== Proteome of mouse small-intestinal Paneth cells 2 hours after Salmonella Typhimurium infection (rows 1–326 of 4571) ==

Paneth cells were flow-sorted from mouse small intestine as EpCAM-positive, CD24-positive cells with high side scatter, then infected with Salmonella enterica serovar Typhimurium and collected 2 hours later. Salmonella Typhimurium is an enteric pathogen that invades intestinal epithelial cells and lives inside them. Paneth cells defend the crypt by secreting antimicrobial proteins such as lysozyme and alpha-defensins.

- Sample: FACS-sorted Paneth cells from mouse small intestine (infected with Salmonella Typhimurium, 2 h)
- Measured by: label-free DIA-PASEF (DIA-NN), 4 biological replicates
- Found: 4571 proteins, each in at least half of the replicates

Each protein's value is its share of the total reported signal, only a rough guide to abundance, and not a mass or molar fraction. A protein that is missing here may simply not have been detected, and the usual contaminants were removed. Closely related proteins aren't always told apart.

Rank	Gene	Amount (ppm)
1	H2ac21	23000
2	Lyz1	21000
3	Agr2	20000
4	P4hb	20000
5	H2bc18	20000
6	Defa22	15000
7	Itln1	15000
8	Defa20	15000
9	Defa29	14000
10	Actb	13000
11	Defa23	13000
12	H2ac4/H2ac6/H2ac7/…	13000
13	Eef1a1	11000
14	H4c1	9000
15	H3-5/H3-3a	8400
16	Lgals2	7600
17	Actbl2	7100
18	Pdia3	6800
19	Hspa5	6100
20	Calr	5900
21	H1-4	5800
22	Defa24	4900
23	Rpl23a	4400
24	H1-1	4400
25	Calm1/Calm2/Calm3	4200
26	Eef2	4200
27	Krt8	4100
28	Ywhaz	4000
29	Ppia	3700
30	Rps8	3700
31	Hspa8	3700
32	Ywhae	3700
33	Asl	3600
34	Txn	3400
35	Rpl19	3300
36	Rpl15	3200
37	H1-2	3200
38	Rpl13	3200
39	Rps2	3100
40	Prdx1	3100
41	Rpl18	3000
42	Rpl29	3000
43	Rps9	3000
44	Rps23	3000
45	Krt18	2900
46	Rpl8	2900
47	Rps14	2900
48	Rpl27a	2900
49	Cfl1	2900
50	Rpl4	2800
51	Rpl3	2800
52	Pdia6	2800
53	Rpl26	2800
54	Gapdh	2800
55	Rps18	2700
56	Hsp90ab1	2700
57	Cmpk1	2700
58	Rab6a	2600
59	Rps3a	2600
60	Rpl31	2600
61	Arfgap3	2600
62	Hnrnpa2b1	2600
63	Rps5	2500
64	Eef1d	2500
65	Rpsa	2500
66	Rpl27	2500
67	Rps4x	2500
68	Rpl14	2500
69	H1-0	2400
70	Rplp2	2400
71	Rack1	2400
72	Gmds	2400
73	Dstn	2400
74	Rps13	2400
75	Rpl12	2400
76	Rpl35	2300
77	Rab1a	2300
78	Rps6	2300
79	Hsp90b1	2300
80	Eif5a	2200
81	Rps3	2200
82	Rpl11	2200
83	Rps11	2200
84	Ang4	2200
85	Rpl32	2200
86	Rpl13a	2200
87	Rpl28	2200
88	Rps19	2100
89	Txndc5	2100
90	Hnrnpa3	2100
91	Rpl21	2100
92	Ptma	2100
93	Rpl36	2100
94	Rpl34	2100
95	Rps15a	2100
96	Rps27	2100
97	Ppib	2100
98	Rpl7	2100
99	Pfn1	2000
100	Rpl5	2000
101	Tubb4b	2000
102	Rps28	2000
103	H1-5	2000
104	Rps16	1900
105	Defa1	1900
106	Rpl23	1900
107	Anxa4	1900
108	Defa2	1900
109	Rpl18a	1900
110	Rplp0	1900
111	Rpl17	1900
112	Rpl7a	1900
113	Defa5	1900
114	Rps10	1900
115	Rpl10	1800
116	Tubb5	1800
117	Surf4	1800
118	Rpl6	1800
119	Ywhah	1800
120	Muc2	1800
121	Defa26	1800
122	Arf4	1800
123	Krt7	1700
124	Rps25	1700
125	Rpl10a	1700
126	Rps27a	1600
127	Sec61b	1600
128	Rps21	1600
129	Wars1	1600
130	Eef1g	1600
131	Aldh1b1	1500
132	Pdia4	1500
133	Ssr4	1500
134	Hmgb1	1500
135	Rpl24	1500
136	Rps15	1500
137	Rpl35a	1500
138	H2az1/H2az2	1500
139	Tuba1a/Tuba1c	1500
140	Rps12	1500
141	H1-3	1500
142	Rps26	1400
143	Rpl36a	1400
144	Rpn1	1400
145	Baz1b	1400
146	Gip	1400
147	Atp5f1a	1400
148	Tuba4a	1400
149	Taldo1	1400
150	Hnrnpu	1400
151	Spcs2	1300
152	Atp5f1b	1300
153	Tpi1	1300
154	Rpl37a	1300
155	Rps27l	1300
156	Rpl22	1300
157	Lrrc59	1300
158	Lgals4	1300
159	Pcbp1	1200
160	Eif4a3	1200
161	Gsto1	1200
162	Rrbp1	1200
163	Ahcy	1200
164	Asph	1200
165	Pdcd6ip	1200
166	Aldoa	1200
167	Rps7	1200
168	Reg4	1200
169	Hist2h2aa1	1200
170	Snd1	1200
171	Rps24	1200
172	Ptbp1	1200
173	Pabpc1	1100
174	Krt19	1100
175	Vcp	1100
176	Idh1	1100
177	Slc25a5	1100
178	Rps20	1100
179	Eif4a1	1100
180	Hspe1	1100
181	Npm1	1100
182	Epcam	1100
183	Sod1	1100
184	Mdh1	1000
185	Rpl38	1000
186	Pa2g4	1000
187	Spcs3	1000
188	Vil1	1000
189	Hnrnpf	1000
190	Eprs1	1000
191	Myl6	1000
192	Rhoa	1000
193	Pgk1	1000
194	Tmed10	1000
195	Ssr3	990
196	Rpl30	990
197	Tpt1	980
198	Hnrnpk	970
199	Ywhaq	970
200	Mdh2	970
201	Akr1a1	970
202	Pmm2	960
203	Canx	960
204	Pkm	950
205	Pebp1	950
206	Ldha	930
207	Sec61a1	930
208	Cr1l	930
209	Ube2i	920
210	Hyou1	920
211	Sec11c	910
212	Nans	900
213	Rpl9	880
214	Hspd1	880
215	Eno1	870
216	Mlec	870
217	Nars1	870
218	Myh9	860
219	Hint1	860
220	Tmsb10	860
221	Akr1b1	860
222	Fkbp11	850
223	Ran	850
224	Gfpt1	850
225	Gstp1	850
226	Tagln2	830
227	Prdx6	830
228	Atp1a1	830
229	Eef1b	820
230	Eif3a	820
231	Ddost	820
232	Nme1	810
233	Ppa1	810
234	Arf5	810
235	Arf2	810
236	Fau	810
237	Aldob	800
238	Hnrnpm	800
239	Uba1	800
240	Mmp7	800
241	Ndufa4	790
242	Slc39a7	780
243	Gstm5	780
244	Rps29	780
245	Ddx5	770
246	Naca	770
247	Rab3d	760
248	Ybx1	740
249	Ncl	730
250	Tmed9	720
251	Wdr4	720
252	Prxl2a	710
253	Rps17	710
254	Myl12b	710
255	Hmgb2	700
256	Rpn2	700
257	Fkbp2	700
258	Sord	700
259	Sar1a	700
260	Rab2a	690
261	Cmas	680
262	Atp2a3	680
263	Srsf1	670
264	Bcap31	670
265	Prkcsh	660
266	Pdxdc1	660
267	Manf	660
268	Stt3a	660
269	Tkt	660
270	Nup85	650
271	Arhgdia	650
272	Sec23b	650
273	Dnajc3	640
274	Nme2	640
275	Ssr1	640
276	Serbp1	640
277	Pdia5	630
278	Mydgf	630
279	Vars1	620
280	Copb2	620
281	Gfus	620
282	Atp2a2	620
283	Hsp90aa1	620
284	Eno3	610
285	Tmed2	610
286	Hnrnpab	610
287	Arcn1	610
288	Copa	600
289	Slc25a3	600
290	Srsf2	600
291	Aco2	590
292	Lmna	590
293	Acaa2	590
294	Park7	590
295	Srsf6	590
296	Cs	590
297	Cycs	580
298	Stard10	570
299	Ube2v2	570
300	Gdi2	570
301	Ddx3x	570
302	Srprb	570
303	Uso1	560
304	Gmppb	560
305	Eif2s1	560
306	Rbm3	560
307	Copb1	550
308	Prdx2	550
309	Hm13	550
310	Eif3h	550
311	Blvrb	540
312	Erh	540
313	Ezr	540
314	Snrpd2	530
315	Sec11a	530
316	Dbi	530
317	Copg1	530
318	Eif4a2	520
319	Serpinb1a	520
320	Ywhag	520
321	Erp44	510
322	Ergic1	510
323	Pcbp2	500
324	Akr1e2	500
325	Selenom	490
326	Actn4	490

Lysozyme C-1, multiple alpha-defensins and intelectin-1a sit among the most abundant proteins, alongside ER chaperones (protein disulfide-isomerase, BiP, calreticulin) that support this heavy secretory output. Salmonella proteins make up a negligible share of the identified proteins, so the list essentially reflects the host cells.